== F7A7.17 Light-inducible protein ATLS1, Arabidopsis thaliana ==

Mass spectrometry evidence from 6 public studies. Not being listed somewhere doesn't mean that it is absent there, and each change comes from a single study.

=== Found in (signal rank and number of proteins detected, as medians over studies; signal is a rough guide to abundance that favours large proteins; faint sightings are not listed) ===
* seed [no. 1400 of 7800 (1 study)]
* seedling [no. 1700 of 3400 (4 studies, 570 to 4700)]

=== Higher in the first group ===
* 72 h vs 48 h after imbibition [seeds of Arabidopsis thaliana Col-0]: 2.5-fold (n=3)

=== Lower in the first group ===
* lincomycin vs untreated, in gun1-102 mutant [6-day-old Arabidopsis thaliana gun1-102 mutant seedlings]: 3.6-fold (n=3)